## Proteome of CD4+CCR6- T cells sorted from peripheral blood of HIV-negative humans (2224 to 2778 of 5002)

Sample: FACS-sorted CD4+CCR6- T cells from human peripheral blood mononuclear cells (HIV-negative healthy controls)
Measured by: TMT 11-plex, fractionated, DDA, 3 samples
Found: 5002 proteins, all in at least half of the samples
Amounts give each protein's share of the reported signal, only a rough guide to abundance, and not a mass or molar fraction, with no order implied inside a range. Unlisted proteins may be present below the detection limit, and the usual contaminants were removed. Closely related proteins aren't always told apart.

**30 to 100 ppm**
Alanine--tRNA ligase, mitochondrial (AARS2)
ABI gene family member 3 (ABI3)
Actin-binding LIM protein 1 (ABLIM1)
BRISC complex subunit Abraxas 2 (ABRAXAS2)
Golgi resident protein GCP60 (ACBD3)
Cytosolic acyl coenzyme A thioester hydrolase (ACOT7)
Proteasomal ubiquitin receptor ADRM1 (ADRM1)
N(4)-(beta-N-acetylglucosaminyl)-L-asparaginase (AGA)
Arf-GAP domain and FG repeat-containing protein 2 (AGFG2)
Protein argonaute-2 (AGO2)
Alkyldihydroxyacetonephosphate synthase, peroxisomal (AGPS)
Axin interactor, dorsalization-associated protein (AIDA)
A-kinase anchor protein 9 (AKAP9)
Microtubule organization protein AKNA (AKNA)
Aldehyde dehydrogenase X, mitochondrial (ALDH1B1)
Fructose-bisphosphate aldolase B (ALDOB)
Dolichyl-phosphate beta-glucosyltransferase (ALG5)
AMP deaminase 3 (AMPD3)
AP-1 complex subunit sigma-2 (AP1S2)
AP-2 complex subunit sigma (AP2S1)
AP-3 complex subunit mu-1 (AP3M1)
AP-3 complex subunit sigma-1 (AP3S1)
Apoptotic protease-activating factor 1 (APAF1)
Methylthioribulose-1-phosphate dehydratase (APIP)
Apolipoprotein A-I (APOA1)
Apolipoprotein L3 (APOL3)
ADP-ribosylation factor 5 (ARF5)
ADP-ribosylation factor GTPase-activating protein 1 (ARFGAP1)
ADP-ribosylation factor GTPase-activating protein 3 (ARFGAP3)
Arginine and glutamate-rich protein 1 (ARGLU1)
Rho GTPase-activating protein 18 (ARHGAP18)
Rho GTPase-activating protein 27 (ARHGAP27)
ADP-ribosylation factor-like protein 6-interacting protein 1 (ARL6IP1)
ADP-ribosylation factor-like protein 8B (ARL8B)
cAMP-regulated phosphoprotein 19 (ARPP19)
Beta-arrestin-1 (ARRB1)
Arylsulfatase A (ARSA)
Arf-GAP with SH3 domain, ANK repeat and PH domain-containing protein 1 (ASAP1)
Activating signal cointegrator 1 complex subunit 3 (ASCC3)
Probable bifunctional dTTP/UTP pyrophosphatase/methyltransferase protein (ASMTL)
Argininosuccinate synthase (ASS1)
Outer mitochondrial transmembrane helix translocase (ATAD1)
ATPase family AAA domain-containing protein 3A (ATAD3A)
Arginyl-tRNA--protein transferase 1 (ATE1)
Autophagy protein 5 (ATG5)
Copper transport protein ATOX1 (ATOX1)
ATP synthase F(0) complex subunit j, mitochondrial (ATP5MJ)
V-type proton ATPase subunit d 1 (ATP6V0D1)
V-type proton ATPase subunit C 1 (ATP6V1C1)
V-type proton ATPase subunit G 1 (ATP6V1G1)
V-type proton ATPase subunit H (ATP6V1H)
Transcriptional regulator ATRX (ATRX)
BRISC and BRCA1-A complex member 1 (BABAM1)
BRISC and BRCA1-A complex member 2 (BABAM2)
2-oxoisovalerate dehydrogenase subunit beta, mitochondrial (BCKDHB)
B-cell lymphoma/leukemia 10 (BCL10)
Dehydrogenase/reductase SDR family member 6 (BDH2)
Betaine--homocysteine S-methyltransferase 1 (BHMT)
Biogenesis of lysosome-related organelles complex 1 subunit 1 (BLOC1S1)
Ribosome biogenesis protein BMS1 homolog (BMS1)
Lys-63-specific deubiquitinase BRCC36 (BRCC3)
Bromodomain-containing protein 3 (BRD3)
Ribosome biogenesis protein BRX1 homolog (BRIX1)
Bystin (BYSL)
UPF0696 protein C11orf68 (C11orf68)
Complement C3 (C3)
Complement C5 (C5)
Splicing factor C9orf78 (C9orf78)
Carbonic anhydrase 2 (CA2)
Histone-arginine methyltransferase CARM1 (CARM1)
Probable cysteine--tRNA ligase, mitochondrial (CARS2)
Caspase-3 (CASP3)
Caspase-4 (CASP4)
Caspase-6 (CASP6)
3-oxoacyl-[acyl-carrier-protein] reductase (CBR4)
Coiled-coil and C2 domain-containing protein 1B (CC2D1B)
Coiled-coil domain-containing protein 22 (CCDC22)
Coiled-coil domain-containing protein 25 (CCDC25)
Coiled-coil domain-containing protein 86 (CCDC86)
Coiled-coil domain-containing protein 91 (CCDC91)
Coiled-coil domain-containing protein 93 (CCDC93)
C-C motif chemokine 5 (CCL5)
CD109 antigen (CD109)
Platelet glycoprotein 4 (CD36)
Membrane cofactor protein (CD46)
Cadherin-13 (CDH13)
CDP-diacylglycerol--inositol 3-phosphatidyltransferase (CDIPT)
CCAAT/enhancer-binding protein zeta (CEBPZ)
Cilia- and flagella-associated protein 20 (CFAP20)
Chromodomain-helicase-DNA-binding protein 2 (CHD2)
Chromodomain-helicase-DNA-binding protein 3 (CHD3)
Charged multivesicular body protein 1b (CHMP1B)
Probable cytosolic iron-sulfur protein assembly protein CIAO1 (CIAO1)
CDGSH iron-sulfur domain-containing protein 3, mitochondrial (CISD3)
Cytoskeleton-associated protein 4 (CKAP4)
CLIP-associating protein 1 (CLASP1)
C-type lectin domain family 11 member A (CLEC11A)
Methylosome subunit pICln (CLNS1A)
UMP-CMP kinase 2, mitochondrial (CMPK2)
Cap-specific mRNA (nucleoside-2'-O-)-methyltransferase 1 (CMTR1)
CCR4-NOT transcription complex subunit 3 (CNOT3)
Centriolin (CNTRL)
Collagen alpha-1(V) chain (COL5A1)
Coatomer subunit gamma-2 (COPG2)
COP9 signalosome complex subunit 7b (COPS7B)
COP9 signalosome complex subunit 8 (COPS8)
Cytochrome c oxidase subunit 6A1, mitochondrial (COX6A1)
Cleavage and polyadenylation specificity factor subunit 4 (CPSF4)
Carnitine O-palmitoyltransferase 2, mitochondrial (CPT2)
Carnitine O-acetyltransferase (CRAT)
Lambda-crystallin homolog (CRYL1)
Casein kinase I isoform alpha (CSNK1A1)
Cystatin-F (CST7)
Di-N-acetylchitobiase (CTBS)
CTD small phosphatase-like protein 2 (CTDSPL2)
Cathepsin Z (CTSZ)
Cullin-4B (CUL4B)
CXXC-type zinc finger protein 1 (CXXC1)
NADPH oxidase 2 (CYBB)
Cytochrome b-245 chaperone 1 (CYBC1)
Cytochrome P450 20A1 (CYP20A1)
DDB1- and CUL4-associated factor 1 (DCAF1)
mRNA-decapping enzyme 1A (DCP1A)
Dynactin subunit 3 (DCTN3)
Protein DDI1 homolog 2 (DDI2)
Probable ATP-dependent RNA helicase DDX47 (DDX47)
Decreased expression in renal and prostate cancer protein (DERPC)
DNA fragmentation factor subunit alpha (DFFA)
Dehydrogenase/reductase SDR family member 1 (DHRS1)
Dehydrogenase/reductase SDR family member 4 (DHRS4)
ATP-dependent DNA/RNA helicase DHX36 (DHX36)
Diablo IAP-binding mitochondrial protein (DIABLO)
DNA methyltransferase 1-associated protein 1 (DMAP1)
Dynein axonemal heavy chain 9 (DNAH9)
DnaJ homolog subfamily C member 2 (DNAJC2)
5-hydroxymethyl-dUMP N-hydrolase (DNPH1)
Deoxynucleotidyltransferase terminal-interacting protein 1 (DNTTIP1)
Deoxynucleotidyltransferase terminal-interacting protein 2 (DNTTIP2)
Zinc finger protein ubi-d4 (DPF2)
Dynein light chain roadblock-type 1 (DYNLRB1)
Dual specificity tyrosine-phosphorylation-regulated kinase 1A (DYRK1A)
Enhancer of mRNA-decapping protein 3 (EDC3)
Polycomb protein EED (EED)
Eukaryotic translation elongation factor 1 epsilon-1 (EEF1E1)
Translation initiation factor eIF2B subunit gamma (EIF2B3)
Eukaryotic translation initiation factor 4E type 3 (EIF4E3)
Neutrophil elastase (ELANE)
ETS-related transcription factor Elf-1 (ELF1)
Elongator complex protein 3 (ELP3)
ER membrane protein complex subunit 1 (EMC1)
Endonuclease domain-containing 1 protein (ENDOD1)
Enolase-phosphatase E1 (ENOPH1)
Protein kinase domain-containing protein (ENSG00000230626)
E1A-binding protein p400 (EP400)
Epsin-1 (EPN1)
Endoplasmic reticulum-Golgi intermediate compartment protein 1 (ERGIC1)
Endoplasmic reticulum metallopeptidase 1 (ERMP1)
Exocyst complex component 4 (EXOC4)
Exosome complex component RRP46 (EXOSC5)
Exosome complex component RRP42 (EXOSC7)
FAS-associated death domain protein (FADD)
FAS-associated factor 1 (FAF1)
FAS-associated factor 2 (FAF2)
Oxaloacetate tautomerase FAHD1, mitochondrial (FAHD1)
Oxaloacetate tautomerase FAHD2A, mitochondrial (FAHD2A)
Protein FAM114A2 (FAM114A2)
Tumor necrosis factor receptor superfamily member 6 (FAS)
Fructose-1,6-bisphosphatase 1 (FBP1)
Ficolin-1 (FCN1)
FH1/FH2 domain-containing protein 1 (FHOD1)
FK506-binding protein 15 (FKBP15)
FAD synthase (FLAD1)
FLYWCH family member 2 (FLYWCH2)
Fragile X messenger ribonucleoprotein 1 (FMR1)
Forkhead box protein K1 (FOXK1)
Protein FRG1 (FRG1)
Ferritin light chain (FTL)
pre-rRNA 2'-O-ribose RNA methyltransferase FTSJ3 (FTSJ3)
FUN14 domain-containing protein 2 (FUNDC2)
Lysosomal alpha-glucosidase (GAA)
GA-binding protein alpha chain (GABPA)
1,4-alpha-glucan-branching enzyme (GBE1)
Guanylate-binding protein 4 (GBP4)
Grancalcin (GCA)
GTP cyclohydrolase 1 feedback regulatory protein (GCHFR)
Mannose-1-phosphate guanylyltransferase regulatory subunit alpha (GMPPA)
Guanine nucleotide-binding protein G(q) subunit alpha (GNAQ)
Guanine nucleotide-binding protein G(I)/G(S)/G(O) subunit gamma-5 (GNG5)
GPALPP motifs-containing protein 1 (GPALPP1)
G protein-regulated inducer of neurite outgrowth 3 (GPRIN3)
Glutathione peroxidase 3 (GPX3)
GRIP1-associated protein 1 (GRIPAP1)
Gasdermin-D (GSDMD)
Glycogen synthase kinase-3 alpha (GSK3A)
General transcription factor IIF subunit 1 (GTF2F1)
General transcription factor IIF subunit 2 (GTF2F2)
Guanylate kinase (GUK1)
Glycogen [starch] synthase, muscle (GYS1)
Granzyme M (GZMM)
Histone H1.1 (H1-1)
Histone H3.1 (H3C1)
Factor VII-activating protease (HABP2)
Very-long-chain (3R)-3-hydroxyacyl-CoA dehydratase 3 (HACD3)
Histidine--tRNA ligase, mitochondrial (HARS2)
Histone acetyltransferase type B catalytic subunit (HAT1)
Haloacid dehalogenase-like hydrolase domain-containing protein 3 (HDHD3)
HEAT repeat-containing protein 1 (HEATR1)
Heme-binding protein 1 (HEBP1)
Headcase protein homolog (HECA)
E3 ubiquitin-protein ligase HECTD1 (HECTD1)
Probable E3 ubiquitin-protein ligase HERC4 (HERC4)
Homogentisate 1,2-dioxygenase (HGD)
Hepatocyte growth factor-regulated tyrosine kinase substrate (HGS)
High mobility group protein B3 (HMGB3)
Protein Hook homolog 3 (HOOK3)
Histone PARylation factor 1 (HPF1)
(3R)-3-hydroxyacyl-CoA dehydrogenase (HSD17B8)
Heat shock 70 kDa protein 13 (HSPA13)
Huntingtin (HTT)
Iron-sulfur cluster assembly factor IBA57, mitochondrial (IBA57)
Interferon-induced 35 kDa protein (IFI35)
Antiviral innate immune response effector IFIT1 (IFIT1)
Interferon-induced protein with tetratricopeptide repeats 5 (IFIT5)
Insulin-like growth factor 2 (IGF2)
Insulin-like growth factor-binding protein 4 (IGFBP4)
Immunoglobulin lambda-like polypeptide 5 (IGLL5)
DNA-binding protein Ikaros (IKZF1)
Interleukin-1 receptor accessory protein (IL1RAP)
Interleukin-7 receptor subunit alpha (IL7R)
U3 small nucleolar ribonucleoprotein protein IMP4 (IMP4)
Inosine-5'-monophosphate dehydrogenase 1 (IMPDH1)
Importin-9 (IPO9)
Interferon regulatory factor 2-binding protein 2 (IRF2BP2)
Interferon regulatory factor 3 (IRF3)
Interferon regulatory factor 9 (IRF9)
Isochorismatase domain-containing protein 1 (ISOC1)
Pre-mRNA-splicing factor ISY1 homolog (ISY1)
Inositol 1,4,5-trisphosphate-gated calcium channel ITPR1 (ITPR1)
Intersectin-2 (ITSN2)
Protein IWS1 homolog (IWS1)
Jupiter microtubule associated homolog 2 (JPT2)
Junction plakoglobin (JUP)
Histone acetyltransferase KAT2B (KAT2B)
Lysine-specific demethylase 2A (KDM2A)
3-ketodihydrosphingosine reductase (KDSR)
Importin subunit alpha-4 (KPNA3)
Protein KRI1 homolog (KRI1)
Laminin subunit beta-1 (LAMB1)
Lysosome-associated membrane glycoprotein 2 (LAMP2)
Ragulator complex protein LAMTOR2 (LAMTOR2)
Ragulator complex protein LAMTOR5 (LAMTOR5)
LanC-like protein 2 (LANCL2)
La-related protein 1 (LARP1)
Ribosomal biogenesis protein LAS1L (LAS1L)
Low density lipoprotein receptor adapter protein 1 (LDLRAP1)
LIM domain and actin-binding protein 1 (LIMA1)
Protein LLP homolog (LLPH)
Lipase maturation factor 2 (LMF2)
Serine/threonine-protein kinase LMTK2 (LMTK2)
Lysophosphatidylcholine acyltransferase 1 (LPCAT1)
Lysophospholipid acyltransferase 5 (LPCAT3)
Lipoma-preferred partner (LPP)
Leucine-rich repeat-containing protein 40 (LRRC40)
U6 snRNA-associated Sm-like protein LSm3 (LSM3)
Lanosterol synthase (LSS)
LysM and putative peptidoglycan-binding domain-containing protein 2 (LYSMD2)
Mitotic spindle assembly checkpoint protein MAD1 (MAD1L1)
Mucosa-associated lymphoid tissue lymphoma translocation protein 1 (MALT1)
Dual specificity mitogen-activated protein kinase kinase 4 (MAP2K4)
Mitogen-activated protein kinase kinase kinase kinase 2 (MAP4K2)
MAP7 domain-containing protein 1 (MAP7D1)
Mitogen-activated protein kinase 9 (MAPK9)
MAP kinase-activated protein kinase 2 (MAPKAPK2)
MAP kinase-activated protein kinase 3 (MAPKAPK3)
Methyl-CpG-binding domain protein 1 (MBD1)
Membrane-bound acylglycerophosphatidylinositol O-acyltransferase MBOAT7 (MBOAT7)
Methylcrotonoyl-CoA carboxylase subunit alpha, mitochondrial (MCCC1)
DNA replication licensing factor MCM2 (MCM2)
DNA replication licensing factor MCM6 (MCM6)
Mapk-regulated corepressor-interacting protein 1 (MCRIP1)
N(6)-adenosine-methyltransferase non-catalytic subunit METTL14 (METTL14)
RNA N(6)-adenosine-methyltransferase METTL16 (METTL16)
Mitofusin-2 (MFN2)
Melanoma inhibitory activity protein 2 (MIA2)
Mesoderm induction early response protein 1 (MIER1)
GATOR2 complex protein MIOS (MIOS)
Methylmalonic aciduria type A protein, mitochondrial (MMAA)
MOB-like protein phocein (MOB4)
Mortality factor 4-like protein 1 (MORF4L1)
Megakaryocyte and platelet inhibitory receptor G6b (MPIG6B)
Methylthioribose-1-phosphate isomerase (MRI1)
Large ribosomal subunit protein uL1m (MRPL1)
Large ribosomal subunit protein uL14m (MRPL14)
Large ribosomal subunit protein uL24m (MRPL24)
Large ribosomal subunit protein bL28m (MRPL28)
Large ribosomal subunit protein uL3m (MRPL3)
Large ribosomal subunit protein mL37 (MRPL37)
Large ribosomal subunit protein mL38 (MRPL38)
Large ribosomal subunit protein mL44 (MRPL44)
Large ribosomal subunit protein uL29m (MRPL47)
Large ribosomal subunit protein mL49 (MRPL49)
Large ribosomal subunit protein mL63 (MRPL57)
Small ribosomal subunit protein mS22 (MRPS22)
Small ribosomal subunit protein mS26 (MRPS26)
Small ribosomal subunit protein mS35 (MRPS35)
Small ribosomal subunit protein uS7m (MRPS7)
DNA mismatch repair protein Msh6 (MSH6)
Mitochondrial peptide methionine sulfoxide reductase (MSRA)
Metastasis-associated protein MTA1 (MTA1)
Myotubularin (MTM1)
Metaxin-2 (MTX2)
Diphosphomevalonate decarboxylase (MVD)
Myeloid differentiation primary response protein MyD88 (MYD88)
Alpha-N-acetylgalactosaminidase (NAGA)
ATP-dependent (S)-NAD(P)H-hydrate dehydratase (NAXD)
Nibrin (NBN)
NADH dehydrogenase [ubiquinone] 1 beta subcomplex subunit 11, mitochondrial (NDUFB11)
NADH dehydrogenase [ubiquinone] 1 beta subcomplex subunit 7 (NDUFB7)
NADH dehydrogenase [ubiquinone] 1 beta subcomplex subunit 8, mitochondrial (NDUFB8)
Negative elongation factor C/D (NELFCD)
NHL repeat-containing protein 2 (NHLRC2)
Protein Niban 2 (NIBAN2)
Nucleoside diphosphate kinase 3 (NME3)
Nicotinamide/nicotinic acid mononucleotide adenylyltransferase 1 (NMNAT1)
Nucleolar complex protein 2 homolog (NOC2L)
Polynucleotide 5'-hydroxyl-kinase NOL9 (NOL9)
Ribosyldihydronicotinamide dehydrogenase [quinone] (NQO2)
Nuclear receptor-binding protein (NRBP1)
Cytosolic purine 5'-nucleotidase (NT5C2)
Cytosolic 5'-nucleotidase 3A (NT5C3A)
NEDD8 ultimate buster 1 (NUB1)
Cytosolic Fe-S cluster assembly factor NUBP1 (NUBP1)
NudC domain-containing protein 1 (NUDCD1)
NudC domain-containing protein 2 (NUDCD2)
Protein numb homolog (NUMB)
Nucleoporin NUP188 (NUP188)
Nucleoporin NUP35 (NUP35)
Nucleoporin Nup43 (NUP43)
ADP-ribose glycohydrolase OARD1 (OARD1)
OCIA domain-containing protein 2 (OCIAD2)
tRNA N6-adenosine threonylcarbamoyltransferase (OSGEP)
Ubiquitin thioesterase otulin (OTULIN)
Mitochondrial inner membrane protein OXA1L (OXA1L)
Phosphoprotein associated with glycosphingolipid-enriched microdomains 1 (PAG1)
p21-activated protein kinase-interacting protein 1 (PAK1IP1)
Pterin-4-alpha-carbinolamine dehydratase 2 (PCBD2)
Propionyl-CoA carboxylase alpha chain, mitochondrial (PCCA)
Propionyl-CoA carboxylase beta chain, mitochondrial (PCCB)
cGMP-specific 3',5'-cyclic phosphodiesterase (PDE5A)
[Pyruvate dehydrogenase (acetyl-transferring)] kinase isozyme 3, mitochondrial (PDK3)
Astrocytic phosphoprotein PEA-15 (PEA15)
Pescadillo homolog (PES1)
Peroxisomal membrane protein 11B (PEX11B)
Prefoldin subunit 1 (PFDN1)
Prefoldin subunit 4 (PFDN4)
Geranylgeranyl transferase type-1 subunit beta (PGGT1B)
Glycerol-3-phosphate phosphatase (PGP)
PHD finger protein 3 (PHF3)
PHD finger protein 6 (PHF6)
PHD and RING finger domain-containing protein 1 (PHRF1)
5-phosphohydroxy-L-lysine phospho-lyase (PHYKPL)
Peptidase inhibitor 16 (PI16)
GPI-anchor transamidase component PIGT (PIGT)
Phosphoinositide 3-kinase regulatory subunit 4 (PIK3R4)
Pleckstrin homology domain-containing family A member 2 (PLEKHA2)
Plastin-3 (PLS3)
Phospholipid transfer protein (PLTP)
Plexin-B2 (PLXNB2)
Phosphomevalonate kinase (PMVK)
Protein O-glucosyltransferase 1 (POGLUT1)
DNA-directed RNA polymerases I and III subunit RPAC1 (POLR1C)
DNA-directed RNA polymerases I, II, and III subunit RPABC1 (POLR2E)
DNA-directed RNA polymerase II subunit RPB7 (POLR2G)
DNA-directed RNA polymerases I, II, and III subunit RPABC3 (POLR2H)
DNA-directed RNA polymerases I, II, and III subunit RPABC5 (POLR2L)
Peptidyl-prolyl cis-trans isomerase F, mitochondrial (PPIF)
RING-type E3 ubiquitin-protein ligase PPIL2 (PPIL2)
Peptidyl-prolyl cis-trans isomerase-like 4 (PPIL4)
Protein phosphatase 1A (PPM1A)
Protein phosphatase 1B (PPM1B)
Protein phosphatase 1F (PPM1F)
Protein phosphatase 1 regulatory subunit 21 (PPP1R21)
Serine/threonine-protein phosphatase 2B catalytic subunit gamma isoform (PPP3CC)
Proline-rich protein PRCC (PRCC)
Guanine nucleotide-exchange factor SEC12 (PREB)
Pre-mRNA-splicing factor 38A (PRPF38A)
Ribose-phosphate pyrophosphokinase 2 (PRPS2)
Phosphoribosyl pyrophosphate synthase-associated protein 1 (PRPSAP1)
Small ribosomal subunit protein mS39 (PTCD3)
Protein tyrosine phosphatase type IVA 2 (PTP4A2)
KH domain-containing RNA-binding protein QKI (QKI)
Transcriptional regulator QRICH1 (QRICH1)
Ras-related protein Rab-1A (RAB1A)
Ras-related protein Rab-4B (RAB4B)
Ras-related protein Rab-5B (RAB5B)
Ras-related protein Rab-8B (RAB8B)
Rab GTPase-binding effector protein 1 (RABEP1)
Rab GTPase-activating protein 1-like (RABGAP1L)
Rab-like protein 6 (RABL6)
UV excision repair protein RAD23 homolog A (RAD23A)
RanBP-type and C3HC4-type zinc finger-containing protein 1 (RBCK1)
RNA-binding protein 12B (RBM12B)
RNA-binding protein 28 (RBM28)
RNA-binding protein 42 (RBM42)
Recombining binding protein suppressor of hairless (RBPJ)
Retinol dehydrogenase 14 (RDH14)
Replication factor C subunit 1 (RFC1)
Replication factor C subunit 2 (RFC2)
Replication factor C subunit 3 (RFC3)
Regucalcin (RGN)
Ribosomal oxygenase 1 (RIOX1)
Regulator of microtubule dynamics protein 1 (RMDN1)
E3 ubiquitin-protein ligase RNF113A (RNF113A)
E3 ubiquitin-protein ligase BRE1A (RNF20)
E3 ubiquitin-protein ligase RNF31 (RNF31)
E3 ubiquitin-protein ligase BRE1B (RNF40)
Rho-associated protein kinase 2 (ROCK2)
RNA polymerase II-associated protein 3 (RPAP3)
Ribosome production factor 2 homolog (RPF2)
Regulation of nuclear pre-mRNA domain-containing protein 2 (RPRD2)
Small ribosomal subunit protein eS4, Y isoform 1 (RPS4Y1)
Ras-related GTP-binding protein A (RRAGA)
RRP12-like protein (RRP12)
RRP15-like protein (RRP15)
Replication termination factor 2 (RTF2)
Runt-related transcription factor 1 (RUNX1)
RWD domain-containing protein 1 (RWDD1)
SAM domain-containing protein SAMSN-1 (SAMSN1)
Histone deacetylase complex subunit SAP130 (SAP130)
SAP30-binding protein (SAP30BP)
SR-related and CTD-associated factor 4 (SCAF4)
SR-related and CTD-associated factor 8 (SCAF8)
Secretory carrier-associated membrane protein 2 (SCAMP2)
Saccharopine dehydrogenase-like oxidoreductase (SCCPDH)
N-terminal kinase-like protein (SCYL1)
Succinate dehydrogenase [ubiquinone] cytochrome b small subunit, mitochondrial (SDHD)
Protein transport protein Sec23B (SEC23B)
Protein transport protein Sec24B (SEC24B)
Semaphorin-4D (SEMA4D)
Selenide, water dikinase 2 (SEPHS2)
Serpin B8 (SERPINB8)
Splicing factor 3B subunit 4 (SF3B4)
Splicing factor, suppressor of white-apricot homolog (SFSWAP)
Sphingosine-1-phosphate lyase 1 (SGPL1)
Serine hydroxymethyltransferase, cytosolic (SHMT1)
Src kinase-associated phosphoprotein 2 (SKAP2)
Mitochondrial glutamate carrier 1 (SLC25A22)
ADP/ATP translocase 3 (SLC25A6)
Amino acid transporter heavy chain SLC3A2 (SLC3A2)
Kanadaptin (SLC4A1AP)
SWI/SNF-related matrix-associated actin-dependent regulator of chromatin subfamily A member 4 (SMARCA4)
SWI/SNF-related matrix-associated actin-dependent regulator of chromatin subfamily E member 1 (SMARCE1)
Structural maintenance of chromosomes protein 5 (SMC5)
Sphingomyelin phosphodiesterase 4 (SMPD4)
Spermine synthase (SMS)
Synaptosomal-associated protein 29 (SNAP29)
U1 small nuclear ribonucleoprotein A (SNRPA)
U2 small nuclear ribonucleoprotein B'' (SNRPB2)
Small nuclear ribonucleoprotein Sm D1 (SNRPD1)
Small nuclear ribonucleoprotein F (SNRPF)
Small nuclear ribonucleoprotein G (SNRPG)
Sorting nexin-17 (SNX17)
Sterol O-acyltransferase 1 (SOAT1)
Sp110 nuclear body protein (SP110)
Sperm-associated antigen 7 (SPAG7)
C-Jun-amino-terminal kinase-interacting protein 4 (SPAG9)
Spermatogenesis-associated protein 13 (SPATA13)
Testican-2 (SPOCK2)
Signal recognition particle 19 kDa protein (SRP19)
Protein SSXT (SS18)
STAM-binding protein (STAMBP)
Signal transducer and activator of transcription 2 (STAT2)
Signal transducer and activator of transcription 4 (STAT4)
STE20/SPS1-related proline-alanine-rich protein kinase (STK39)
E3 ubiquitin-protein ligase CHIP (STUB1)
SURP and G-patch domain-containing protein 1 (SUGP1)
Small ubiquitin-related modifier 2 (SUMO2)
Small ubiquitin-related modifier 3 (SUMO3)
Surfeit locus protein 4 (SURF4)
Supervillin (SVIL)
Synapse-associated protein 1 (SYAP1)
Translational activator of cytochrome c oxidase 1 (TACO1)
Transcription initiation factor TFIID subunit 6 (TAF6)
TRAF family member-associated NF-kappa-B activator (TANK)
TBC1 domain family member 13 (TBC1D13)
TBC1 domain family member 5 (TBC1D5)
T-box transcription factor TBX21 (TBX21)
Telomeric repeat-binding factor 2 (TERF2)
Tuftelin-interacting protein 11 (TFIP11)
Transforming growth factor beta-1 proprotein (TGFB1)
THAP domain-containing protein 11 (THAP11)
Thrombospondin-3 (THBS3)
Thrombospondin-4 (THBS4)
Threonine synthase-like 1 (THNSL1)
THO complex subunit 1 (THOC1)
THO complex subunit 3 (THOC3)
THO complex subunit 6 (THOC6)
Cytotoxic granule associated RNA binding protein TIA1 (TIA1)
Mitochondrial import inner membrane translocase subunit Tim10 (TIMM10)
Mitochondrial import inner membrane translocase subunit Tim13 (TIMM13)
Mitochondrial import inner membrane translocase subunit TIM50 (TIMM50)
Transducin-like enhancer protein 3 (TLE3)
Transmembrane protein 33 (TMEM33)
TRAF2 and NCK-interacting protein kinase (TNIK)
Toll-interacting protein (TOLLIP)
Target of Myb1 membrane trafficking protein (TOM1)
TP53-binding protein 1 (TP53BP1)
EKC/KEOPS complex subunit TP53RK (TP53RK)
Tropomyosin alpha-1 chain (TPM1)
Thiopurine S-methyltransferase (TPMT)
EKC/KEOPS complex subunit TPRKB (TPRKB)
Translocating chain-associated membrane protein 1 (TRAM1)
Trafficking protein particle complex subunit 10 (TRAPPC10)
Trafficking protein particle complex subunit 8 (TRAPPC8)
Trafficking protein particle complex subunit 9 (TRAPPC9)
Translocator protein (TSPO)
U5 small nuclear ribonucleoprotein TSSC4 (TSSC4)
Tetratricopeptide repeat protein 39C (TTC39C)
Alpha-taxilin (TXLNA)
Thioredoxin domain-containing protein 9 (TXNDC9)
Thioredoxin-interacting protein (TXNIP)
Ubiquitin-like modifier-activating enzyme 7 (UBA7)
Ubiquitin-conjugating enzyme E2 Q1 (UBE2Q1)
Ubiquitin-protein ligase E3A (UBE3A)
Ubiquitin-like protein 4A (UBL4A)
Ubiquitin-like protein 5 (UBL5)
E3 ubiquitin-protein ligase UBR1 (UBR1)
UBX domain-containing protein 1 (UBXN1)
UBX domain-containing protein 7 (UBXN7)
Regulator of nonsense transcripts 2 (UPF2)
Ubiquinol-cytochrome c reductase complex assembly factor 2 (UQCC2)
Cytochrome b-c1 complex subunit 9 (UQCR10)
Small subunit processome component 20 homolog (UTP20)
rRNA-processing protein UTP23 homolog (UTP23)
Utrophin (UTRN)
Vascular cell adhesion protein 1 (VCAM1)
Vascular endothelial zinc finger 1 (VEZF1)
Protein virilizer homolog (VIRMA)
Vacuolar protein sorting-associated protein 16 homolog (VPS16)
Vacuolar protein sorting-associated protein 18 homolog (VPS18)
von Willebrand factor A domain-containing protein 8 (VWA8)
Wings apart-like protein homolog (WAPL)
WD repeat and FYVE domain-containing protein 1 (WDFY1)
WD repeat-containing protein 70 (WDR70)
WD repeat-containing protein 75 (WDR75)
WD repeat-containing protein 89 (WDR89)
WD repeat-containing protein 91 (WDR91)
Pre-mRNA-splicing regulator WTAP (WTAP)
Exportin-5 (XPO5)
DNA repair protein XRCC1 (XRCC1)
Zinc finger CCHC domain-containing protein 8 (ZCCHC8)
Zinc finger matrin-type protein 2 (ZMAT2)
Zinc finger protein 148 (ZNF148)
Zinc finger protein 830 (ZNF830)
Zinc finger ZZ-type and EF-hand domain-containing protein 1 (ZZEF1)